## PABPC4 Polyadenylate-binding protein 4 in Homo sapiens [Q13310] (entries 1 to 265 of 1063)

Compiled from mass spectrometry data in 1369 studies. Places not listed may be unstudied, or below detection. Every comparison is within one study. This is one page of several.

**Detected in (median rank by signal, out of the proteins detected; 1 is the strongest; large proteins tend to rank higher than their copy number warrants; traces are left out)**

- THP-1 macrophages (Homo sapiens with Vaccinia virus): #52 of 7200 (1 study)
- fibroblasts (Homo sapiens with human cytomegalovirus): #130 of 6600 (1 study)
- GP2d cells: #130 of 6200 (1 study)
- urothelial cells (Homo sapiens with BK polyomavirus): #150 of 7500 (1 study)
- urothelial cells: #150 of 7500 (1 study)
- renal proximal tubular epithelial cells: #160 of 7500 (1 study)
- renal proximal tubular epithelial cells (Homo sapiens with BK polyomavirus): #160 of 7500 (1 study)
- Flp-In T-REx 293 cells: #190 of 8300 (1 study)
- mammary xenograft tumor (Homo sapiens with Mus musculus): #200 of 8100 (1 study)
- NALM-6 cells: #220 of 8100 (1 study)
- CaOV3 cells: #180 of 5000 (1 study)
- iPSC-derived midbrain progenitor cells: #220 of 6700 (1 study)
- fibroblasts (Homo sapiens with Human betaherpesvirus 5): #230 of 6900 (1 study)
- MM.1S cells: #210 of 5600 (8 studies, middle half 170 to 340)
- THP-1 macrophages: #200 of 4800 (10 studies, middle half 160 to 490)
- HFFF-TERT fibroblasts (Homo sapiens with Human betaherpesvirus 5): #240 of 7000 (2 studies, 140 to 350)
- HFFF-TERT fibroblasts (Homo sapiens with Vaccinia virus): #250 of 6900 (2 studies, 180 to 320)
- HFFF-TERT fibroblasts: #260 of 6900 (2 studies, 200 to 320)
- Huh7 cells (Homo sapiens with MERS coronavirus): #270 of 6900 (1 study)
- KM12L4a cells: #240 of 5600 (1 study)
- Huh7 cells (Homo sapiens with SARS coronavirus): #270 of 6500 (1 study)
- A375R cells: #250 of 5600 (1 study)
- fibroblasts (Homo sapiens with Murine respirovirus): #290 of 7300 (1 study)
- HaCaT cells (Homo sapiens with Human alphaherpesvirus 1): #260 of 5800 (1 study)
- MNT-1 cells: #260 of 5800 (2 studies, 190 to 340)
- 1321N1 cells: #360 of 11000 (1 study)
- MAST109 cells: #330 of 8700 (1 study)
- KCNR cells: #340 of 8700 (1 study)
- Mast97 cells: #340 of 8700 (1 study)
- SEM cells: #330 of 8100 (1 study)
- brain organoids (Homo sapiens with Oropouche virus): #260 of 5200 (1 study)
- OVSAHO cells: #260 of 5000 (1 study)
- Flp-In 293 cells: #340 of 7700 (1 study)
- CHLA-266 cells: #200 of 2700 (1 study)
- BT-549 cells: #300 of 5900 (4 studies, 83 to 580)
- MD55A3 cells: #340 of 7700 (1 study)
- bone marrow plasma cells: #280 of 4900 (2 studies, 240 to 330)
- Huh7 cells (Homo sapiens with Severe acute respiratory syndrome coronavirus 2): #310 of 5900 (2 studies, 69 to 550)
- K029A cells: #330 of 6600 (1 study)
- DAOY cells: #320 of 5900 (2 studies, 220 to 410)
- MDA-MB-468 cells: #320 of 6200 (4 studies, 150 to 710)
- MFM223 and MDA-MB-231 cells: #340 of 6900 (1 study)
- lymphoma cell lines: #400 of 9100 (1 study)
- THP-1 cells: #290 of 4600 (18 studies, middle half 220 to 360)
- NCI-H929 cells: #400 of 8500 (1 study)
- AMO-1 cells: #270 of 3900 (2 studies, 160 to 390)
- VL-17A cells: #340 of 6100 (1 study)
- exocrine pancreas: #330 of 5800 (2 studies, 250 to 420)
- THP-1 cells (Homo sapiens with Semliki Forest virus): #310 of 4900 (1 study)
- HEK293 Flp-In cells: #410 of 8400 (1 study)
- cancer cell lines: #370 of 6900 (2 studies, 300 to 440)
- MEL202 R625G-DEG cells: #400 of 7900 (1 study)
- KMS-34 cells: #310 of 4700 (1 study)
- BT12 cells: #220 of 2400 (1 study)
- H1299 cells: #400 of 7300 (3 studies, 390 to 1100)
- RD cells: #410 of 7700 (2 studies, 350 to 480)
- HCC827 cells: #320 of 4500 (2 studies, 150 to 490)
- IGROV1 cells: #350 of 5200 (1 study)
- JHOC-5 cells: #400 of 6900 (2 studies, 370 to 430)
- aortic smooth muscle cells: #350 of 5300 (1 study)
- A2780 cells: #390 of 6100 (4 studies, 360 to 470)
- COR-L24 cells: #460 of 8500 (1 study)
- C-33 A cells: #190 of 1400 (1 study)
- NIH:OVCAR-3 cells: #360 of 4900 (1 study)
- JJN-3 cells: #480 of 8400 (1 study)
- pancreas: #310 of 3600 (6 studies, 190 to 1800)
- H460 cells: #360 of 4800 (2 studies, 140 to 580)
- A375 cells: #390 of 5600 (16 studies, middle half 270 to 570)
- ES-2 cells: #370 of 4800 (1 study)
- H4 cells: #390 of 5100 (1 study)
- NCI-H23 cells: #400 of 5400 (2 studies, 370 to 430)
- T-REx-293 cells: #460 of 7100 (2 studies, 310 to 600)
- HMy2.C1R cells: #480 of 7700 (1 study)
- cultured breast cell line: #470 of 6900 (1 study)
- OECM-1 cells: #460 of 6700 (1 study)
- mesangial cells: #470 of 6800 (1 study)
- HFFF-TERT fibroblasts (Homo sapiens with human cytomegalovirus): #430 of 5800 (1 study)
- OPM-2 cells: #510 of 8100 (1 study)
- U-87 MG cells: #490 of 7400 (3 studies, 400 to 730)
- EA.hy926 cells: #500 of 7900 (2 studies, 400 to 610)
- urothelial tumoroids: #350 of 3800 (1 study)
- SiHa cells: #220 of 1400 (1 study)
- articular chondrocytes: #490 of 7200 (1 study)
- urothelial tumor cells: #360 of 3700 (1 study)
- cultured cancer cells: #540 of 8300 (1 study)
- K562 cells: #460 of 5900 (23 studies, middle half 300 to 620)
- NT2 cells: #470 of 6100 (2 studies, 220 to 720)
- LS180 cells: #630 of 11000 (1 study)
- kidney tubular epithelial cells: #580 of 9200 (1 study)
- stem cell-derived cerebral organoids: #450 of 5600 (1 study)
- LUHMES cells: #420 of 4700 (2 studies, 360 to 480)
- MO3.13 cells: #270 of 1800 (4 studies, 45 to 400)
- embryonic stem cells: #520 of 7100 (6 studies, 250 to 1700)
- SK-MEL-28 cells: #520 of 7000 (2 studies, 500 to 550)
- AC16 cells (Homo sapiens with Severe acute respiratory syndrome coronavirus 2): #420 of 4400 (1 study)
- 293T cells (Homo sapiens with Severe acute respiratory syndrome coronavirus 2): #550 of 7600 (1 study)
- BT-474 cells: #490 of 5800 (4 studies, 58 to 810)
- PSN1 cells: #600 of 8900 (1 study)
- BxPC-3 cells: #370 of 3300 (3 studies, 370 to 550)
- iPSC-derived cardiomyocyte differentiation culture: #430 of 4400 (1 study)
- Huh1 cells: #500 of 5900 (2 studies, 390 to 610)
- HEK293 cells: #480 of 5500 (51 studies, middle half 360 to 620)
- BJ-5ta cells: #520 of 6400 (1 study)
- Expi293F cells: #380 of 3400 (1 study)
- mammary epithelial and breast cancer cell lines: #430 of 4300 (1 study)
- retinal pigment epithelium: #550 of 7100 (1 study)
- U1 cells (Homo sapiens with Human immunodeficiency virus 1): #520 of 6400 (1 study)
- NCI-H660 cells: #650 of 9500 (1 study)
- H1792 cells: #360 of 2900 (1 study)
- trophectoderm-like cells: #620 of 8600 (1 study)
- iPSC-derived cardiac cells: #560 of 6800 (1 study)
- AGS cells: #490 of 5300 (3 studies, 420 to 490)
- SKOV3-IP1 cells: #540 of 6300 (1 study)
- breast cell lines: #330 of 2300 (1 study)
- HEL92.1.7 cells: #520 of 5800 (1 study)
- SNU-C5 cells (Homo sapiens with Escherichia coli): #660 of 9100 (1 study)
- SK-N-SH cells (Homo sapiens with Severe acute respiratory syndrome coronavirus 2): #470 of 4600 (1 study)
- SK-MEL-239 cells: #480 of 4700 (1 study)
- SH-SY5Y cells: #590 of 7100 (15 studies, middle half 460 to 760)
- UT-7 cells: #540 of 5900 (1 study)
- right atrium: #510 of 5200 (2 studies, 340 to 680)
- MelJuSo cells: #510 of 5000 (2 studies, 450 to 560)
- SeAx cells: #420 of 3500 (1 study)
- HT-29 cells: #610 of 7100 (6 studies, 290 to 830)
- neural stem cells: #660 of 8400 (2 studies, 650 to 680)
- HUVEC-CS cells: #560 of 5900 (1 study)
- HD-MB03 cells: #480 of 4300 (2 studies, 440 to 520)
- Hs 578T cells: #550 of 5600 (2 studies, 120 to 970)
- SNU-C5 cells: #650 of 8000 (1 study)
- giant cell tumor of bone cells: #610 of 7000 (1 study)
- HFFF2 cells (Homo sapiens with Human betaherpesvirus 5): #610 of 6800 (1 study)
- THP-1 cells (Homo sapiens with Mycobacterium marinum): #410 of 3100 (1 study)
- SK-N-BE(2) cells: #600 of 6600 (2 studies, 540 to 670)
- Huh7 cells: #600 of 6500 (14 studies, middle half 480 to 960)
- fibroblasts: #570 of 5700 (6 studies, 280 to 770)
- HEL cells: #560 of 5500 (1 study)
- low-grade serous ovarian carcinoma cell lines: #560 of 5500 (1 study)
- RPMI-8226 cells: #530 of 4900 (3 studies, 230 to 1000)
- induced pluripotent stem cells: #620 of 6700 (19 studies, middle half 520 to 910)
- iPSC-derived neuronal cells: #660 of 7600 (1 study)
- TIG-3 cells: #620 of 6700 (1 study)
- HEK293A cells: #500 of 4400 (1 study)
- Hs 766T cells: #400 of 2700 (1 study)
- endometrium: #480 of 4000 (1 study)
- 293T cells: #570 of 5400 (2 studies, 560 to 570)
- SU-DIPGXIII cells: #400 of 2600 (1 study)
- NCH82 cells: #400 of 2600 (1 study)
- ACH-3P cells: #400 of 2600 (1 study)
- SET-2 cells: #600 of 5900 (1 study)
- SK-N-BE(2) cells (Homo sapiens with Human alphaherpesvirus 3): #590 of 5600 (1 study)
- SK-N-SH cells (Homo sapiens with Japanese encephalitis virus): #440 of 3200 (1 study)
- HEK293T cells (Homo sapiens with Severe acute respiratory syndrome coronavirus 2): #570 of 5200 (1 study)
- LN-229 cells: #350 of 2000 (2 studies, 280 to 430)
- KM12C cells: #660 of 6800 (1 study)
- induced neurons: #620 of 5900 (5 studies, 150 to 1500)
- LP-1 cells: #720 of 8100 (1 study)
- VCaP cells: #680 of 7100 (1 study)
- HEK293T cells: #580 of 5100 (48 studies, middle half 390 to 730)
- oocytes: #350 of 1900 (1 study)
- A549 cells (Homo sapiens with Simian adenovirus Y25 with Severe acute respiratory syndrome coronavirus 2): #650 of 6400 (1 study)
- H1688 cells: #380 of 2200 (1 study)
- choroid plexus organoids: #650 of 6300 (1 study)
- RKO cells: #610 of 5600 (8 studies, middle half 500 to 790)
- Ewing sarcoma cells: #700 of 7300 (1 study)
- SK-N-SH cells (Homo sapiens with West Nile virus): #460 of 3200 (1 study)
- HK-2 cells (Homo sapiens with Severe acute respiratory syndrome coronavirus 2): #540 of 4300 (1 study)
- iPSC-derived myoblasts: #620 of 5700 (1 study)
- HSC-6 cells: #480 of 3200 (1 study)
- pancreatic stellate cells: #540 of 4200 (1 study)
- 1BR3-hTERT cells: #720 of 7400 (1 study)
- SK-MEL-2 cells: #760 of 8000 (1 study)
- RD cells (Homo sapiens with Enterovirus A71): #430 of 2600 (1 study)
- trophoblast stem cells: #620 of 5200 (2 studies, 520 to 720)
- MDA-MB-436 cells: #350 of 1600 (1 study)
- SF188 cells: #450 of 2800 (1 study)
- HCT116 cells: #640 of 5400 (31 studies, middle half 520 to 870)
- WPMY-1 cells: #480 of 3100 (1 study)
- KURAMOCHI cells: #620 of 5100 (1 study)
- liver sinusoidal endothelial cells: #720 of 6800 (1 study)
- SUM159PT cells: #650 of 5600 (6 studies, 380 to 830)
- HAP1 cells: #730 of 7000 (11 studies, middle half 520 to 760)
- MDA-MB-231 cells: #590 of 4500 (37 studies, middle half 440 to 820)
- AC16 cells: #710 of 6500 (2 studies, 680 to 730)
- OV81.2 cells: #750 of 7200 (1 study)
- Panc-1 cells: #680 of 5900 (7 studies, 470 to 1400)
- KM12SM cells: #720 of 6700 (1 study)
- UMRC-2 cells: #440 of 2400 (1 study)
- embryoid bodies: #760 of 7200 (1 study)
- A549 cells (Homo sapiens with Human adenovirus C serotype 5): #670 of 5600 (1 study)
- BLM cells: #780 of 7700 (1 study)
- OKF6/TERT1 cells: #580 of 4100 (1 study)
- osteosarcoma cells: #760 of 7100 (1 study)
- cancer-associated fibroblasts: #740 of 6700 (2 studies, 650 to 820)
- LPS141 cells: #820 of 8200 (1 study)
- DU145 cells: #710 of 6200 (2 studies, 620 to 800)
- lentoid bodies: #840 of 8700 (1 study)
- iPSC-derived neural stem cells (Homo sapiens with Zika virus): #350 of 1500 (1 study)
- dermal microvascular endothelial cells: #740 of 6700 (2 studies, 630 to 860)
- H4 neuroglioma cells: #540 of 3500 (1 study)
- patient-derived tumoroids: #750 of 6600 (1 study)
- SCC13 cells: #600 of 4400 (1 study)
- PL-21 cells: #700 of 5700 (1 study)
- A-498 cells: #790 of 7400 (1 study)
- JSQ-3 cells: #530 of 3300 (1 study)
- bile duct: #630 of 4600 (1 study)
- pancreatic β-like cell spheroids: #450 of 2400 (1 study)
- limbal epithelial stem cells: #590 of 4100 (1 study)
- WM-266-4 cells: #460 of 2500 (1 study)
- hTERT RPE-1 cells: #780 of 7100 (3 studies, 260 to 1500)
- A549-ACE2 cells: #700 of 5700 (3 studies, 660 to 1300)
- WI-38 cells: #470 of 2500 (1 study)
- BE(2)-C cells: #690 of 5400 (2 studies, 630 to 750)
- NCI-H1568 cells: #790 of 7200 (1 study)
- H441 cells: #820 of 7600 (3 studies, 460 to 1000)
- cervical squamous cell carcinoma cells: #750 of 6300 (1 study)
- SK-N-SH cells: #550 of 3300 (1 study)
- Ramos cells: #640 of 4500 (5 studies, 190 to 700)
- OVCAR-3 cells: #820 of 7300 (3 studies, 380 to 1200)
- SW620 cells: #680 of 5000 (6 studies, 280 to 1000)
- WM239A cells: #820 of 7200 (1 study)
- pancreatic cancer cell lines: #570 of 3500 (1 study)
- A549-ACE2 cells (Homo sapiens with Severe acute respiratory syndrome coronavirus 2): #730 of 5700 (3 studies, 680 to 1300)
- MRC-5 cells: #670 of 4700 (2 studies, 550 to 780)
- U2OS cells: #680 of 5000 (19 studies, middle half 480 to 840)
- pancreatic cancer cells: #770 of 6300 (3 studies, 410 to 1300)
- DLD-1 cells: #630 of 4200 (8 studies, middle half 590 to 680)
- MIA PaCa-2 cells: #700 of 5200 (12 studies, middle half 490 to 930)
- gingival fibroblasts (Homo sapiens with Human alphaherpesvirus 1): #700 of 5200 (1 study)
- MCF10A cells: #660 of 4500 (10 studies, middle half 550 to 1100)
- iPSC-derived cardioids: #670 of 4600 (1 study)
- iPSC-derived neural cells: #900 of 8300 (1 study)
- BT40 cells: #680 of 4600 (1 study)
- HFF-1 cells (Homo sapiens with Human betaherpesvirus 5): #710 of 5100 (1 study)
- HPDE cells: #500 of 2500 (1 study)
- PNT1A cells: #730 of 5300 (1 study)
- iPSC-derived astrocytes (Homo sapiens with JC polyomavirus): #870 of 7600 (1 study)
- left atrium: #730 of 5300 (1 study)
- head and neck squamous cell carcinoma tumor: #960 of 9200 (1 study)
- RS4;11 cells: #770 of 5800 (1 study)
- RH36 cells: #660 of 4300 (1 study)
- HBEC3-KT cells: #690 of 4600 (1 study)
- Hep3B2.1-7 cells: #820 of 6600 (1 study)
- pericytes: #810 of 6500 (1 study)
- Kasumi-1 cells: #720 of 5000 (2 studies, 540 to 900)
- RT-112 cells: #520 of 2600 (2 studies, 400 to 640)
- HaCaT cells: #580 of 3200 (8 studies, middle half 510 to 660)
- HT-1080 cells: #720 of 5000 (5 studies, 550 to 1000)
- MRC-5 cells (Homo sapiens with Simian adenovirus Y25 with Severe acute respiratory syndrome coronavirus 2): #790 of 5900 (1 study)
- SCC-25 cells: #580 of 3300 (1 study)
- SCC61 cells: #590 of 3300 (1 study)
- SD-1 cells: #780 of 5700 (1 study)
- HepG2 cells: #790 of 5800 (21 studies, middle half 560 to 1000)
- neuroblastoma cells: #640 of 3800 (1 study)
- TT cells: #930 of 8100 (1 study)
- medulloblastoma tumor: #940 of 8300 (1 study)
- luminal progenitor cells: #790 of 5800 (1 study)
- B-ALL cells: #440 of 1800 (1 study)
- MOLM-13 cells: #800 of 5800 (3 studies, 190 to 1200)
- LNCaP AI cells: #850 of 6700 (1 study)
- T24 cells: #570 of 3000 (3 studies, 390 to 690)
- iPSC-derived neurons: #860 of 6800 (6 studies, 550 to 2400)
- neural progenitor cells: #790 of 5700 (5 studies, 210 to 1400)
- SW480 cells: #860 of 6700 (8 studies, middle half 520 to 990)
- U937 cells: #800 of 5800 (5 studies, 680 to 1300)
- Jurkat cells: #810 of 5900 (18 studies, middle half 710 to 1000)